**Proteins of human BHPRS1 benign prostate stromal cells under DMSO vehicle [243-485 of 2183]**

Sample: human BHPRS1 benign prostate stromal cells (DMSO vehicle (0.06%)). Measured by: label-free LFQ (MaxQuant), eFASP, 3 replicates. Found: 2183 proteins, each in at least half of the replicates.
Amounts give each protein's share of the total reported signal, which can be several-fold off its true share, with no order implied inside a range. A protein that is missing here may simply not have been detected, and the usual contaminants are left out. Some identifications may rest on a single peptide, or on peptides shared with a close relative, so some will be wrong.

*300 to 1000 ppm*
Gene	Protein id	Name
AARS1	P49588	Alanine--tRNA ligase, cytoplasmic
ACAT1	P24752	Acetyl-CoA acetyltransferase, mitochondrial
ACAT2	Q9BWD1	Acetyl-CoA acetyltransferase, cytosolic
ACO1	P21399	Cytoplasmic aconitate hydratase
ACSL4	O60488	Long-chain-fatty-acid--CoA ligase 4
ACTR3	P61158	Actin-related protein 3
ADH5	P11766	Alcohol dehydrogenase class-3
AHCY	P23526	Adenosylhomocysteinase
AHSA1	O95433	Activator of 90 kDa heat shock protein ATPase homolog 1
AIFM1	O95831	Apoptosis-inducing factor 1, mitochondrial
AKR1A1	P14550	Aldo-keto reductase family 1 member A1
ALDH18A1	P54886	Delta-1-pyrroline-5-carboxylate synthase
ALDH2	P05091	Aldehyde dehydrogenase, mitochondrial
ALDH9A1	P49189	4-trimethylaminobutyraldehyde dehydrogenase
ANP32B	Q92688	Acidic leucine-rich nuclear phosphoprotein 32 family member B
ANXA11	P50995	Annexin A11
ANXA4	P09525	Annexin A4
ANXA7	P20073	Annexin A7
AP2A1	O95782	AP-2 complex subunit alpha-1
AP2B1	P63010	AP-2 complex subunit beta
APEX1	P27695	DNA repair nuclease/redox regulator APEX1
APMAP	Q9HDC9	Adipocyte plasma membrane-associated protein
ARF4	P18085	ADP-ribosylation factor 4
ARHGDIA	P52565	Rho GDP-dissociation inhibitor 1
ARPC2	O15144	Actin-related protein 2/3 complex subunit 2
ARPC4	P59998	Actin-related protein 2/3 complex subunit 4
ASPH	Q12797	Aspartyl/asparaginyl beta-hydroxylase
ATIC	P31939	Bifunctional purine biosynthesis protein ATIC
ATP1A1	P05023	Sodium/potassium-transporting ATPase subunit alpha-1
ATP5PB	P24539	ATP synthase peripheral stalk subunit b, mitochondrial
ATP5PO	P48047	ATP synthase peripheral stalk subunit OSCP, mitochondrial
B2M	P61769	Beta-2-microglobulin
BASP1	P80723	Brain acid soluble protein 1
BSG	P35613	Basigin
CAND1	Q86VP6	Cullin-associated NEDD8-dissociated protein 1
CAPNS1	P04632	Calpain small subunit 1
CAPZA1	P52907	F-actin-capping protein subunit alpha-1
CAPZB	P47756	F-actin-capping protein subunit beta
CAV1	Q03135	Caveolin-1
CAVIN1	Q6NZI2	Caveolae-associated protein 1
CBR1	P16152	Carbonyl reductase [NADPH] 1
CCT7	Q99832	T-complex protein 1 subunit eta
CD59	P13987	CD59 glycoprotein
CDC37	Q16543	Hsp90 co-chaperone Cdc37
CDC42	P60953	Cell division control protein 42 homolog
CLIC4	Q9Y696	Chloride intracellular channel protein 4
CLTA	P09496	Clathrin light chain A
CNN3	Q15417	Calponin-3
COL1A1	P02452	Collagen alpha-1(I) chain
COL1A2	P08123	Collagen alpha-2(I) chain
COL3A1	P02461	Collagen alpha-1(III) chain
COPA	P53621	Coatomer subunit alpha
COPB1	P53618	Coatomer subunit beta
COPG1	Q9Y678	Coatomer subunit gamma-1
CORO1C	Q9ULV4	Coronin-1C
COTL1	Q14019	Coactosin-like protein
COX4I1	P13073	Cytochrome c oxidase subunit 4 isoform 1, mitochondrial
CPSF1	Q10570	Cleavage and polyadenylation specificity factor subunit 1
CRYZ	Q08257	Quinone oxidoreductase
CSRP1	P21291	Cysteine and glycine-rich protein 1
CTSD	P07339	Cathepsin D
CTTN	Q14247	Src substrate cortactin
DARS1	P14868	Aspartate--tRNA ligase, cytoplasmic
DCTN2	Q13561	Dynactin subunit 2
DDX39B	Q13838	Spliceosome RNA helicase DDX39B
DDX3X	O00571	ATP-dependent RNA helicase DDX3X
DDX5	P17844	Probable ATP-dependent RNA helicase DDX5
DLD	P09622	Dihydrolipoyl dehydrogenase, mitochondrial
DPYSL3	Q14195	Dihydropyrimidinase-related protein 3
ECHS1	P30084	Enoyl-CoA hydratase, mitochondrial
EEF1B2	P24534	Elongation factor 1-beta
EHD2	Q9NZN4	EH domain-containing protein 2
EIF2S1	P05198	Eukaryotic translation initiation factor 2 subunit 1
EIF2S2	P20042	Eukaryotic translation initiation factor 2 subunit 2
EIF2S3	P41091	Eukaryotic translation initiation factor 2 subunit 3
EIF3A	Q14152	Eukaryotic translation initiation factor 3 subunit A
EIF3C	Q99613	Eukaryotic translation initiation factor 3 subunit C
EIF3I	Q13347	Eukaryotic translation initiation factor 3 subunit I
EIF4G1	Q04637	Eukaryotic translation initiation factor 4 gamma 1
ERH	P84090	Enhancer of rudimentary homolog
ERP29	P30040	Endoplasmic reticulum resident protein 29
ESYT1	Q9BSJ8	Extended synaptotagmin-1
ETFA	P13804	Electron transfer flavoprotein subunit alpha, mitochondrial
FDPS	P14324	Farnesyl pyrophosphate synthase
FH	P07954	Fumarate hydratase, mitochondrial
FKBP10	Q96AY3	Peptidyl-prolyl cis-trans isomerase FKBP10
FKBP1A	P62942	Peptidyl-prolyl cis-trans isomerase FKBP1A
FN1	P02751	Fibronectin
FSCN1	Q16658	Fascin
FTL	P02792	Ferritin light chain
FUBP1	Q96AE4	Far upstream element-binding protein 1
FUS	P35637	RNA-binding protein FUS
G3BP1	Q13283	Ras GTPase-activating protein-binding protein 1
GARS1	P41250	Glycine--tRNA ligase
GCN1	Q92616	Stalled ribosome sensor GCN1
GNAI2	P04899	Guanine nucleotide-binding protein G(i) subunit alpha-2
GNB1	P62873	Guanine nucleotide-binding protein G(I)/G(S)/G(T) subunit beta-1
GSTP1	P09211	Glutathione S-transferase P
H2AZ2	Q71UI9	Histone H2A.V
HADHB	P55084	Trifunctional enzyme subunit beta, mitochondrial
HDGF	P51858	Hepatoma-derived growth factor
HDLBP	Q00341	Vigilin
HEXB	P07686	Beta-hexosaminidase subunit beta
HINT1	P49773	Adenosine 5'-monophosphoramidase HINT1
HK1	P19367	Hexokinase-1
HLA-A	P04439	HLA class I histocompatibility antigen, A alpha chain
HMGA1	P17096	High mobility group protein HMG-I/HMG-Y
HMGN2	P05204	Non-histone chromosomal protein HMG-17
HNRNPA0	Q13151	Heterogeneous nuclear ribonucleoprotein A0
HNRNPA3	P51991	Heterogeneous nuclear ribonucleoprotein A3
HNRNPH3	P31942	Heterogeneous nuclear ribonucleoprotein H3
HSD17B4	P51659	Peroxisomal multifunctional enzyme type 2
HYOU1	Q9Y4L1	Hypoxia up-regulated protein 1
IARS1	P41252	Isoleucine--tRNA ligase, cytoplasmic
ILF2	Q12905	Interleukin enhancer-binding factor 2
IMMT	Q16891	MICOS complex subunit MIC60
IMPDH2	P12268	Inosine-5'-monophosphate dehydrogenase 2
IPO5	O00410	Importin-5
ITGA2	P17301	Integrin alpha-2
KHDRBS1	Q07666	KH domain-containing, RNA-binding, signal transduction-associated protein 1
KIF5B	P33176	Kinesin-1 heavy chain
LAMP1	P11279	Lysosome-associated membrane glycoprotein 1
LASP1	Q14847	LIM and SH3 domain protein 1
LMNB2	Q03252	Lamin-B2
LRRC59	Q96AG4	Leucine-rich repeat-containing protein 59
MACROH2A1	O75367	Core histone macro-H2A.1
MAP1B	P46821	Microtubule-associated protein 1B
MAPRE1	Q15691	Microtubule-associated protein RP/EB family member 1
MARCKS	P29966	Myristoylated alanine-rich C-kinase substrate
MAT2A	P31153	S-adenosylmethionine synthase isoform type-2
MDH1	P40925	Malate dehydrogenase, cytoplasmic
MIF	P14174	Macrophage migration inhibitory factor
MME	P08473	Neprilysin
MT2A	P02795	Metallothionein-2
MTHFD1	P11586	C-1-tetrahydrofolate synthase, cytoplasmic
MYH10	P35580	Myosin-10
MYLK	Q15746	Myosin light chain kinase, smooth muscle
MYOF	Q9NZM1	Myoferlin
NACA	Q13765	Nascent polypeptide-associated complex subunit alpha
NAP1L1	P55209	Nucleosome assembly protein 1-like 1
NARS1	O43776	Asparagine--tRNA ligase, cytoplasmic
NPC2	P61916	NPC intracellular cholesterol transporter 2
NPEPPS	P55786	Puromycin-sensitive aminopeptidase
NUMA1	Q14980	Nuclear mitotic apparatus protein 1
PABPC1	P11940	Polyadenylate-binding protein 1
PAICS	P22234	Bifunctional phosphoribosylaminoimidazole carboxylase/phosphoribosylaminoimidazole succinocarboxamide synthetase
PARP1	P09874	Poly [ADP-ribose] polymerase 1
PCNA	P12004	Proliferating cell nuclear antigen
PDCD6IP	Q8WUM4	Programmed cell death 6-interacting protein
PDLIM1	O00151	PDZ and LIM domain protein 1
PFKP	Q01813	ATP-dependent 6-phosphofructokinase, platelet type
PHB1	P35232	Prohibitin 1
PHB2	Q99623	Prohibitin-2
PLS3	P13797	Plastin-3
PPA1	Q15181	Inorganic pyrophosphatase
PPP1CB	P62140	Serine/threonine-protein phosphatase PP1-beta catalytic subunit
PRDX3	P30048	Thioredoxin-dependent peroxide reductase, mitochondrial
PRDX5	P30044	Peroxiredoxin-5, mitochondrial
PSMA1	P25786	Proteasome subunit alpha type-1
PSMA3	P25788	Proteasome subunit alpha type-3
PSMA4	P25789	Proteasome subunit alpha type-4
PSMA5	P28066	Proteasome subunit alpha type-5
PSMA6	P60900	Proteasome subunit alpha type-6
PSMA7	O14818	Proteasome subunit alpha type-7
PSMC2	P35998	26S proteasome regulatory subunit 7
PSMD2	Q13200	26S proteasome non-ATPase regulatory subunit 2
PSME1	Q06323	Proteasome activator complex subunit 1
PSME2	Q9UL46	Proteasome activator complex subunit 2
PTGR1	Q14914	Prostaglandin reductase 1
PTMA	P06454	Prothymosin alpha
RAB5C	P51148	Ras-related protein Rab-5C
RAB6A	P20340	Ras-related protein Rab-6A
RAC1	P63000	Ras-related C3 botulinum toxin substrate 1
RALY	Q9UKM9	RNA-binding protein Raly
RANBP1	P43487	Ran-specific GTPase-activating protein
RARS1	P54136	Arginine--tRNA ligase, cytoplasmic
RBM14	Q96PK6	RNA-binding protein 14
RBMX	P38159	RNA-binding motif protein, X chromosome
RCN3	Q96D15	Reticulocalbin-3
RHOA	P61586	Transforming protein RhoA
RPL10A	P62906	Large ribosomal subunit protein uL1
RPL13A	P40429	Large ribosomal subunit protein uL13
RPL14	P50914	Large ribosomal subunit protein eL14
RPL17	P18621	Large ribosomal subunit protein uL22
RPL23	P62829	Large ribosomal subunit protein uL14
RPL24	P83731	Large ribosomal subunit protein eL24
RPL26	P61254	Large ribosomal subunit protein uL24
RPL27	P61353	Large ribosomal subunit protein eL27
RPL28	P46779	Large ribosomal subunit protein eL28
RPL30	P62888	Large ribosomal subunit protein eL30
RPL31	P62899	Large ribosomal subunit protein eL31
RPL35	P42766	Large ribosomal subunit protein uL29
RPL35A	P18077	Large ribosomal subunit protein eL33
RPL36	Q9Y3U8	Large ribosomal subunit protein eL36
RPL36AL	Q969Q0	Ribosomal protein eL42-like
RPL9	P32969	Large ribosomal subunit protein uL6
RPLP1	P05386	Large ribosomal subunit protein P1
RPN2	P04844	Dolichyl-diphosphooligosaccharide--protein glycosyltransferase subunit 2
RPS10	P46783	Small ribosomal subunit protein eS10
RPS15A	P62244	Small ribosomal subunit protein uS8
RPS17	P08708	Small ribosomal subunit protein eS17
RPS21	P63220	Small ribosomal subunit protein eS21
RPS27	P42677	Small ribosomal subunit protein eS27
RPS28	P62857	Small ribosomal subunit protein eS28
RPS7	P62081	Small ribosomal subunit protein eS7
S100A13	Q99584	Protein S100-A13
SDHA	P31040	Succinate dehydrogenase [ubiquinone] flavoprotein subunit, mitochondrial
SEC31A	O94979	Protein transport protein Sec31A
SEC61A1	P61619	Protein transport protein Sec61 subunit alpha isoform 1
SEPTIN2	Q15019	Septin-2
SEPTIN7	Q16181	Septin-7
SEPTIN9	Q9UHD8	Septin-9
SERPINB6	P35237	Serpin B6
SET	Q01105	Protein SET
SH3BGRL3	Q9H299	SH3 domain-binding glutamic acid-rich-like protein 3
SHMT2	P34897	Serine hydroxymethyltransferase, mitochondrial
SLC25A5	P05141	ADP/ATP translocase 2
SOD1	P00441	Superoxide dismutase [Cu-Zn]
SPTAN1	Q13813	Spectrin alpha chain, non-erythrocytic 1
SPTBN1	Q01082	Spectrin beta chain, non-erythrocytic 1
SQSTM1	Q13501	Sequestosome-1
SRSF1	Q07955	Serine/arginine-rich splicing factor 1
SRSF2	Q01130	Serine/arginine-rich splicing factor 2
SSBP1	Q04837	Single-stranded DNA-binding protein, mitochondrial
STMN1	P16949	Stathmin
STOM	P27105	Stomatin
SUB1	P53999	Activated RNA polymerase II transcriptional coactivator p15
TAF15	Q92804	TATA-binding protein-associated factor 2N
TARS1	P26639	Threonine--tRNA ligase 1, cytoplasmic
TFRC	P02786	Transferrin receptor protein 1
TPD52L2	O43399	Tumor protein D54
TPM3	P06753	Tropomyosin alpha-3 chain
TPT1	P13693	Translationally-controlled tumor protein
TXNDC5	Q8NBS9	Thioredoxin domain-containing protein 5
TXNL1	O43396	Thioredoxin-like protein 1
UBE2V1	Q13404	Ubiquitin-conjugating enzyme E2 variant 1
UGDH	O60701	UDP-glucose 6-dehydrogenase
UQCRC1	P31930	Cytochrome b-c1 complex subunit 1, mitochondrial
UQCRC2	P22695	Cytochrome b-c1 complex subunit 2, mitochondrial
WDR1	O75083	WD repeat-containing protein 1
XRCC5	P13010	X-ray repair cross-complementing protein 5
YARS1	P54577	Tyrosine--tRNA ligase, cytoplasmic
ZYX	Q15942	Zyxin